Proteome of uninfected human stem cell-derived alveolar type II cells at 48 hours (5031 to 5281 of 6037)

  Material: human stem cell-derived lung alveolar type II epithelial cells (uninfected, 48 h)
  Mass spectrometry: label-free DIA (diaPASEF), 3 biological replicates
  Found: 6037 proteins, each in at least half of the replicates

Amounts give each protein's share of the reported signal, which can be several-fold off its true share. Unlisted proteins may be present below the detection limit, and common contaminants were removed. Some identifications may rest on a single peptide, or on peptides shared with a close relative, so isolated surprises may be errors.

rank	gene name	name	matched species	abundance (ppm)	found in
5031	GNPAT	Dihydroxyacetone phosphate acyltransferase	Homo sapiens	14	3/3
5032	MICALL1	MICAL-like protein 1	Homo sapiens	14	3/3
5033	SPECC1	Cytospin-B	Homo sapiens	14	3/3
5034	FHIT	Bis(5'-adenosyl)-triphosphatase	Homo sapiens	14	3/3
5035	PIGG	GPI ethanolamine phosphate transferase 2, catalytic subunit	Homo sapiens	14	3/3
5036	ALG13	UDP-N-acetylglucosamine transferase subunit ALG13	Homo sapiens	14	3/3
5037	TSPYL5	Testis-specific Y-encoded-like protein 5	Homo sapiens	14	3/3
5038	VIPAS39	Spermatogenesis-defective protein 39 homolog	Homo sapiens	14	3/3
5039	GCC1	GRIP and coiled-coil domain-containing protein 1	Homo sapiens	14	3/3
5040	RBBP6	E3 ubiquitin-protein ligase RBBP6	Homo sapiens	14	3/3
5041	DOHH	Deoxyhypusine hydroxylase	Homo sapiens	14	3/3
5042	SARAF	Store-operated calcium entry-associated regulatory factor	Homo sapiens	14	3/3
5043	INO80B	INO80 complex subunit B	Homo sapiens	14	3/3
5044	BRD7	Bromodomain-containing protein 7	Homo sapiens	14	3/3
5045	H3-3A	Histone H3.3	Homo sapiens	14	3/3
5046	TMEM259	Membralin	Homo sapiens	14	3/3
5047	EFNB2	Ephrin-B2	Homo sapiens	14	3/3
5048	TDG	G/T mismatch-specific thymine DNA glycosylase	Homo sapiens	14	3/3
5049	TPST1	Protein-tyrosine sulfotransferase 1	Homo sapiens	14	3/3
5050	ESS2	Splicing factor ESS-2 homolog	Homo sapiens	14	3/3
5051	MTFR1L	Mitochondrial fission regulator 1-like	Homo sapiens	14	3/3
5052	ELOVL1	Very long chain fatty acid elongase 1	Homo sapiens	14	3/3
5053	GNPNAT1	Glucosamine 6-phosphate N-acetyltransferase	Homo sapiens	14	3/3
5054	ATRN	Attractin	Homo sapiens	14	3/3
5055	MNAT1	CDK-activating kinase assembly factor MAT1	Homo sapiens	14	3/3
5056	REPS1	RalBP1-associated Eps domain-containing protein 1	Homo sapiens	14	3/3
5057	VPS26C	Vacuolar protein sorting-associated protein 26C	Homo sapiens	14	3/3
5058	ZMAT2	Zinc finger matrin-type protein 2	Homo sapiens	14	3/3
5059	NME1	Nucleoside diphosphate kinase A	Homo sapiens	14	3/3
5060	SAAL1	Protein SAAL1	Homo sapiens	14	3/3
5061	ASCC3	Activating signal cointegrator 1 complex subunit 3	Homo sapiens	14	3/3
5062	MT-ATP6	ATP synthase F(0) complex subunit a	Homo sapiens	14	3/3
5063	HYCC1	Hyccin	Homo sapiens	14	3/3
5064	STX11	Syntaxin-11	Homo sapiens	14	2/3
5065	FBXO11	F-box only protein 11	Homo sapiens	14	3/3
5066	SMC2	Structural maintenance of chromosomes protein 2	Homo sapiens	14	2/3
5067	N4BP1	NEDD4-binding protein 1	Homo sapiens	14	3/3
5068	DRG2	Developmentally-regulated GTP-binding protein 2	Homo sapiens	14	3/3
5069	GEMIN6	Gem-associated protein 6	Homo sapiens	14	3/3
5070	GBP4	Guanylate-binding protein 4	Homo sapiens	14	2/3
5071	OPTN	Optineurin	Homo sapiens	14	3/3
5072	DAAM1	Disheveled-associated activator of morphogenesis 1	Homo sapiens	14	3/3
5073	WRNIP1	ATPase WRNIP1	Homo sapiens	14	3/3
5074	RABAC1	Prenylated Rab acceptor protein 1	Homo sapiens	14	3/3
5075	HOOK1	Protein Hook homolog 1	Homo sapiens	14	3/3
5076	PELO	Protein pelota homolog	Homo sapiens	14	3/3
5077	VSTM2L	V-set and transmembrane domain-containing protein 2-like protein	Homo sapiens	14	3/3
5078	9b	ORF9b protein	Severe acute respiratory syndrome coronavirus 2	14	2/3
5079	GTPBP10	GTP-binding protein 10	Homo sapiens	14	3/3
5080	FAM32A	Protein FAM32A	Homo sapiens	14	3/3
5081	DCAF8L1	DDB1- and CUL4-associated factor 8-like protein 1	Homo sapiens	14	3/3
5082	CUL2	Cullin-2	Homo sapiens	14	3/3
5083	BCL10	B-cell lymphoma/leukemia 10	Homo sapiens	14	3/3
5084	PEX3	Peroxisomal biogenesis factor 3	Homo sapiens	14	3/3
5085	MRC2	C-type mannose receptor 2	Homo sapiens	14	3/3
5086	EPHA3	Ephrin type-A receptor 3	Homo sapiens	14	3/3
5087	PGM2L1	Glucose 1,6-bisphosphate synthase	Homo sapiens	14	3/3
5088	CRIP1	Cysteine-rich protein 1	Homo sapiens	14	3/3
5089	TBC1D5	TBC1 domain family member 5	Homo sapiens	14	3/3
5090	POLR1H	DNA-directed RNA polymerase I subunit RPA12	Homo sapiens	14	3/3
5091	KAT7	Histone acetyltransferase KAT7	Homo sapiens	14	3/3
5092	ALKBH4	Alpha-ketoglutarate-dependent dioxygenase alkB homolog 4	Homo sapiens	14	3/3
5093	SUPT7L	STAGA complex 65 subunit gamma	Homo sapiens	14	3/3
5094	ANKZF1	tRNA endonuclease ANKZF1	Homo sapiens	14	3/3
5095	PUSL1	tRNA pseudouridine synthase-like 1	Homo sapiens	14	3/3
5096	HMGN4	High mobility group nucleosome-binding domain-containing protein 4	Homo sapiens	14	3/3
5097	DNAJC2	DnaJ homolog subfamily C member 2	Homo sapiens	14	3/3
5098	RHBDD2	Rhomboid domain-containing protein 2	Homo sapiens	14	3/3
5099	LRCH3	DISP complex protein LRCH3	Homo sapiens	14	3/3
5100	ADCK1	AarF domain-containing protein kinase 1	Homo sapiens	14	2/3
5101	NOP16	Nucleolar protein 16	Homo sapiens	14	3/3
5102	NUDCD1	NudC domain-containing protein 1	Homo sapiens	14	3/3
5103	ST6GAL1	Beta-galactoside alpha-2,6-sialyltransferase 1	Homo sapiens	14	3/3
5104	ZFYVE19	Abscission/NoCut checkpoint regulator	Homo sapiens	14	3/3
5105	ZDHHC20	Palmitoyltransferase ZDHHC20	Homo sapiens	14	3/3
5106	ATPAF2	ATP synthase mitochondrial F1 complex assembly factor 2	Homo sapiens	14	3/3
5107	LIN28B	Protein lin-28 homolog B	Homo sapiens	14	3/3
5108	ZNF593	Zinc finger protein 593	Homo sapiens	14	3/3
5109	SDC4	Syndecan-4	Homo sapiens	14	3/3
5110	ALAS1	5-aminolevulinate synthase, non-specific, mitochondrial	Homo sapiens	14	3/3
5111	FERMT1	Fermitin family homolog 1	Homo sapiens	14	3/3
5112	MSI1	RNA-binding protein Musashi homolog 1	Homo sapiens	14	3/3
5113	RASSF2	Ras association domain-containing protein 2	Homo sapiens	14	3/3
5114	NAA20	N-alpha-acetyltransferase 20	Homo sapiens	14	3/3
5115	KPNA2	Importin subunit alpha-1	Homo sapiens	14	3/3
5116	TBC1D20	TBC1 domain family member 20	Homo sapiens	14	3/3
5117	PIP5K1A	Phosphatidylinositol 4-phosphate 5-kinase type-1 alpha	Homo sapiens	14	3/3
5118	NDUFA11	NADH dehydrogenase [ubiquinone] 1 alpha subcomplex subunit 11	Homo sapiens	14	3/3
5119	ERAL1	GTPase Era, mitochondrial	Homo sapiens	13	3/3
5120	CEP170B	Centrosomal protein of 170 kDa protein B	Homo sapiens	13	3/3
5121	CAPN5	Calpain-5	Homo sapiens	13	3/3
5122	SRSF8	Serine/arginine-rich splicing factor 8	Homo sapiens	13	3/3
5123	FAM3A	Protein FAM3A	Homo sapiens	13	3/3
5124	POLRMT	DNA-directed RNA polymerase, mitochondrial	Homo sapiens	13	3/3
5125	PPP1R9B	Neurabin-2	Homo sapiens	13	3/3
5126	MEGF9	Multiple epidermal growth factor-like domains protein 9	Homo sapiens	13	3/3
5127	CENPV	Centromere protein V	Homo sapiens	13	3/3
5128	NGLY1	Peptide-N(4)-(N-acetyl-beta-glucosaminyl)asparagine amidase	Homo sapiens	13	3/3
5129	XAB2	Pre-mRNA-splicing factor SYF1	Homo sapiens	13	3/3
5130	MYO19	Unconventional myosin-XIX	Homo sapiens	13	3/3
5131	MAPK9	Mitogen-activated protein kinase 9	Homo sapiens	13	3/3
5132	ANXA8	Annexin A8	Homo sapiens	13	3/3
5133	EIPR1	EARP and GARP complex-interacting protein 1	Homo sapiens	13	3/3
5134	TMED8	Protein TMED8	Homo sapiens	13	2/3
5135	MINK1	Misshapen-like kinase 1	Homo sapiens	13	3/3
5136	OARD1	ADP-ribose glycohydrolase OARD1	Homo sapiens	13	3/3
5137	TEX15	Testis-expressed protein 15	Homo sapiens	13	3/3
5138	LRWD1	Leucine-rich repeat and WD repeat-containing protein 1	Homo sapiens	13	3/3
5139	FAM3D	Protein FAM3D	Homo sapiens	13	3/3
5140	CUL4B	Cullin-4B	Homo sapiens	13	3/3
5141	AP2S1	AP-2 complex subunit sigma	Homo sapiens	13	3/3
5142	CPEB4	Cytoplasmic polyadenylation element-binding protein 4	Homo sapiens	13	3/3
5143	NEMF	Ribosome quality control complex subunit NEMF	Homo sapiens	13	3/3
5144	HDDC2	5'-deoxynucleotidase HDDC2	Homo sapiens	13	3/3
5145	LMAN2L	VIP36-like protein	Homo sapiens	13	3/3
5146	CUL3	Cullin-3	Homo sapiens	13	3/3
5147	ZC3H15	Zinc finger CCCH domain-containing protein 15	Homo sapiens	13	3/3
5148	IGF1R	Insulin-like growth factor 1 receptor	Homo sapiens	13	3/3
5149	ZBTB21	Zinc finger and BTB domain-containing protein 21	Homo sapiens	13	3/3
5150	PNPLA4	Patatin-like phospholipase domain-containing protein 4	Homo sapiens	13	3/3
5151	CBLL1	E3 ubiquitin-protein ligase Hakai	Homo sapiens	13	3/3
5152	PIP4K2A	Phosphatidylinositol 5-phosphate 4-kinase type-2 alpha	Homo sapiens	13	3/3
5153	PSMB8	Proteasome subunit beta type-8	Homo sapiens	13	2/3
5154	DNAAF2	Protein kintoun	Homo sapiens	13	3/3
5155	BHLHE40	Class E basic helix-loop-helix protein 40	Homo sapiens	13	3/3
5156	PLXNA3	Plexin-A3	Homo sapiens	13	3/3
5157	KDF1	Keratinocyte differentiation factor 1	Homo sapiens	13	3/3
5158	MAGED1	Melanoma-associated antigen D1	Homo sapiens	13	3/3
5159	DIAPH2	Protein diaphanous homolog 2	Homo sapiens	13	3/3
5160	C1GALT1C1	C1GALT1-specific chaperone 1	Homo sapiens	13	3/3
5161	GRK2/GRK3	Beta-adrenergic receptor kinase 1	Homo sapiens	13	3/3
5162	SRPK1	SRSF protein kinase 1	Homo sapiens	13	3/3
5163	USP11	Ubiquitin carboxyl-terminal hydrolase 11	Homo sapiens	13	3/3
5164	MAPK14	Mitogen-activated protein kinase 14	Homo sapiens	13	3/3
5165	PLAU	Urokinase-type plasminogen activator	Homo sapiens	13	3/3
5166	MARK3	MAP/microtubule affinity-regulating kinase 3	Homo sapiens	13	3/3
5167	STAT6	Signal transducer and activator of transcription 6	Homo sapiens	13	3/3
5168	HSBP1	Heat shock factor-binding protein 1	Homo sapiens	13	3/3
5169	GSDME	Gasdermin-E	Homo sapiens	13	3/3
5170	SECISBP2L	Selenocysteine insertion sequence-binding protein 2-like	Homo sapiens	13	3/3
5171	ZMPSTE24	CAAX prenyl protease 1 homolog	Homo sapiens	13	3/3
5172	ZMYM2	Zinc finger MYM-type protein 2	Homo sapiens	13	3/3
5173	IPO13	Importin-13	Homo sapiens	13	3/3
5174	KTI12	Protein KTI12 homolog	Homo sapiens	13	3/3
5175	LRP10	Low-density lipoprotein receptor-related protein 10	Homo sapiens	13	3/3
5176	NISCH	Nischarin	Homo sapiens	13	3/3
5177	SLC25A19	Mitochondrial thiamine pyrophosphate carrier	Homo sapiens	13	3/3
5178	SHFL	Shiftless antiviral inhibitor of ribosomal frameshifting protein	Homo sapiens	13	3/3
5179	CIAO2A	Cytosolic iron-sulfur assembly component 2A	Homo sapiens	13	3/3
5180	PPP2R5C	Serine/threonine-protein phosphatase 2A 56 kDa regulatory subunit gamma isoform	Homo sapiens	13	3/3
5181	SPATA20	Spermatogenesis-associated protein 20	Homo sapiens	13	3/3
5182	MAP2K3	Dual specificity mitogen-activated protein kinase kinase 3	Homo sapiens	13	3/3
5183	TRIO	Triple functional domain protein	Homo sapiens	13	3/3
5184	ZNF687	Zinc finger protein 687	Homo sapiens	13	3/3
5185	S100A14	Protein S100-A14	Homo sapiens	13	3/3
5186	FCHSD1	F-BAR and double SH3 domains protein 1	Homo sapiens	13	2/3
5187	ADCY6	Adenylate cyclase type 6	Homo sapiens	13	3/3
5188	TSC1	Hamartin	Homo sapiens	13	3/3
5189	TMEM161A	Transmembrane protein 161A	Homo sapiens	13	3/3
5190	REPIN1	DNA-binding protein REPIN1	Homo sapiens	13	3/3
5191	ARFGEF1	Brefeldin A-inhibited guanine nucleotide-exchange protein 1	Homo sapiens	13	3/3
5192	CHI3L2	Chitinase-3-like protein 2	Homo sapiens	13	3/3
5193	ABITRAM	Protein Abitram	Homo sapiens	13	3/3
5194	FCF1	rRNA-processing protein FCF1 homolog	Homo sapiens	13	3/3
5195	PM20D2	Xaa-Arg dipeptidase	Homo sapiens	13	3/3
5196	BRK1	Protein BRICK1	Homo sapiens	13	3/3
5197	AKAP1	A-kinase anchor protein 1, mitochondrial	Homo sapiens	13	3/3
5198	UQCC6	Ubiquinol-cytochrome c reductase complex assembly factor 6	Homo sapiens	13	3/3
5199	UBXN7	UBX domain-containing protein 7	Homo sapiens	13	3/3
5200	TRAF2	TNF receptor-associated factor 2	Homo sapiens	13	3/3
5201	CDC42BPA	Serine/threonine-protein kinase MRCK alpha	Homo sapiens	13	3/3
5202	KPNA1	Importin subunit alpha-5	Homo sapiens	13	3/3
5203	GCFC2	Intron Large complex component GCFC2	Homo sapiens	13	3/3
5204	ANAPC16	Anaphase-promoting complex subunit 16	Homo sapiens	13	3/3
5205	OGT	UDP-N-acetylglucosamine--peptide N-acetylglucosaminyltransferase 110 kDa subunit	Homo sapiens	13	3/3
5206	EPB41L5	Band 4.1-like protein 5	Homo sapiens	13	3/3
5207	DAPK2	Death-associated protein kinase 2	Homo sapiens	13	3/3
5208	CD38	ADP-ribosyl cyclase/cyclic ADP-ribose hydrolase 1	Homo sapiens	13	3/3
5209	SPAST	Spastin	Homo sapiens	13	3/3
5210	OTUD4	OTU domain-containing protein 4	Homo sapiens	13	3/3
5211	PYGO2	Pygopus homolog 2	Homo sapiens	13	3/3
5212	NABP2	SOSS complex subunit B1	Homo sapiens	13	3/3
5213	IFIT2	Interferon-induced protein with tetratricopeptide repeats 2	Homo sapiens	13	2/3
5214	RBCK1	RanBP-type and C3HC4-type zinc finger-containing protein 1	Homo sapiens	13	3/3
5215	COL1A1	Collagen alpha-1(I) chain	Homo sapiens	13	3/3
5216	SRGAP2/SRGAP1	SLIT-ROBO Rho GTPase-activating protein 2	Homo sapiens	13	3/3
5217	TMEM115	Transmembrane protein 115	Homo sapiens	13	3/3
5218	PCBP3	Poly(rC)-binding protein 3	Homo sapiens	13	2/3
5219	YTHDC2	3'-5' RNA helicase YTHDC2	Homo sapiens	13	3/3
5220	MOV10	Helicase MOV-10	Homo sapiens	13	3/3
5221	AMPD2	AMP deaminase 2	Homo sapiens	13	3/3
5222	WWTR1	WW domain-containing transcription regulator protein 1	Homo sapiens	13	3/3
5223	ZC3H11A	Zinc finger CCCH domain-containing protein 11A	Homo sapiens	13	3/3
5224	POMK	Protein O-mannose kinase	Homo sapiens	13	3/3
5225	SMG8	Nonsense-mediated mRNA decay factor SMG8	Homo sapiens	13	3/3
5226	MED11	Mediator of RNA polymerase II transcription subunit 11	Homo sapiens	13	2/3
5227	BIRC2	Baculoviral IAP repeat-containing protein 2	Homo sapiens	13	3/3
5228	EXOC6	Exocyst complex component 6	Homo sapiens	13	3/3
5229	SMG9	Nonsense-mediated mRNA decay factor SMG9	Homo sapiens	13	3/3
5230	PLD2	Phospholipase D2	Homo sapiens	12	3/3
5231	NEK7	Serine/threonine-protein kinase Nek7	Homo sapiens	12	3/3
5232	WDR90	WD repeat-containing protein 90	Homo sapiens	12	3/3
5233	MFN2	Mitofusin-2	Homo sapiens	12	3/3
5234	ZNF281	Zinc finger protein 281	Homo sapiens	12	3/3
5235	KCMF1	E3 ubiquitin-protein ligase KCMF1	Homo sapiens	12	3/3
5236	C1orf50	Uncharacterized protein C1orf50	Homo sapiens	12	3/3
5237	RNF214	RING finger protein 214	Homo sapiens	12	3/3
5238	SH2D4A	SH2 domain-containing protein 4A	Homo sapiens	12	3/3
5239	ADGRG2	Adhesion G-protein coupled receptor G2	Homo sapiens	12	3/3
5240	OCRL	Inositol polyphosphate 5-phosphatase OCRL	Homo sapiens	12	3/3
5241	SNX7	Sorting nexin-7	Homo sapiens	12	3/3
5242	SSBP2/SSBP4/SSBP3	Single-stranded DNA-binding protein 2	Homo sapiens	12	3/3
5243	ATP9B	Probable phospholipid-transporting ATPase IIB	Homo sapiens	12	3/3
5244	SIRT6	NAD-dependent protein deacylase sirtuin-6	Homo sapiens	12	3/3
5245	NDNF	Protein NDNF	Homo sapiens	12	3/3
5246	NIPBL	Nipped-B-like protein	Homo sapiens	12	3/3
5247	CRYBG2	Beta/gamma crystallin domain-containing protein 2	Homo sapiens	12	3/3
5248	ERVK-19	Endogenous retrovirus group K member 19 Gag polyprotein	Homo sapiens	12	3/3
5249	TAOK1	Serine/threonine-protein kinase TAO1	Homo sapiens	12	3/3
5250	TRRAP	Transformation/transcription domain-associated protein	Homo sapiens	12	3/3
5251	VPS26B	Vacuolar protein sorting-associated protein 26B	Homo sapiens	12	2/3
5252	FAM168B	Myelin-associated neurite-outgrowth inhibitor	Homo sapiens	12	3/3
5253	METTL21A	Protein N-lysine methyltransferase METTL21A	Homo sapiens	12	3/3
5254	ARHGAP5	Rho GTPase-activating protein 5	Homo sapiens	12	3/3
5255	GREM2	Gremlin-2	Homo sapiens	12	3/3
5256	ANKRD28	Serine/threonine-protein phosphatase 6 regulatory ankyrin repeat subunit A	Homo sapiens	12	3/3
5257	MED17	Mediator of RNA polymerase II transcription subunit 17	Homo sapiens	12	3/3
5258	ARG2	Arginase-2, mitochondrial	Homo sapiens	12	3/3
5259	WDR83	WD repeat domain-containing protein 83	Homo sapiens	12	3/3
5260	ANKRD13A	Ankyrin repeat domain-containing protein 13A	Homo sapiens	12	3/3
5261	TSEN34	tRNA-splicing endonuclease subunit Sen34	Homo sapiens	12	3/3
5262	KDM5A	Lysine-specific demethylase 5A	Homo sapiens	12	3/3
5263	RSPRY1	RING finger and SPRY domain-containing protein 1	Homo sapiens	12	3/3
5264	UHRF2	E3 ubiquitin-protein ligase UHRF2	Homo sapiens	12	3/3
5265	MED29	Mediator of RNA polymerase II transcription subunit 29	Homo sapiens	12	3/3
5266	FPGT	Fucose-1-phosphate guanylyltransferase	Homo sapiens	12	3/3
5267	TBRG1	Transforming growth factor beta regulator 1	Homo sapiens	12	3/3
5268	MEGF8	Multiple epidermal growth factor-like domains protein 8	Homo sapiens	12	3/3
5269	STX2	Syntaxin-2	Homo sapiens	12	3/3
5270	FPGS	Folylpolyglutamate synthase, mitochondrial	Homo sapiens	12	3/3
5271	NUDT4B	Diphosphoinositol polyphosphate phosphohydrolase NUDT4B	Homo sapiens	12	3/3
5272	FBN3	Fibrillin-3	Homo sapiens	12	3/3
5273	MIF4GD	MIF4G domain-containing protein	Homo sapiens	12	3/3
5274	DHX40	Probable ATP-dependent RNA helicase DHX40	Homo sapiens	12	2/3
5275	JAGN1	Protein jagunal homolog 1	Homo sapiens	12	3/3
5276	RAVER2	Ribonucleoprotein PTB-binding 2	Homo sapiens	12	3/3
5277	WDR20	WD repeat-containing protein 20	Homo sapiens	12	3/3
5278	RCHY1	RING finger and CHY zinc finger domain-containing protein 1	Homo sapiens	12	3/3
5279	COMMD8	COMM domain-containing protein 8	Homo sapiens	12	3/3
5280	JMJD7	Bifunctional peptidase and (3S)-lysyl hydroxylase JMJD7	Homo sapiens	12	3/3
5281	STRIP1	Striatin-interacting protein 1	Homo sapiens	12	3/3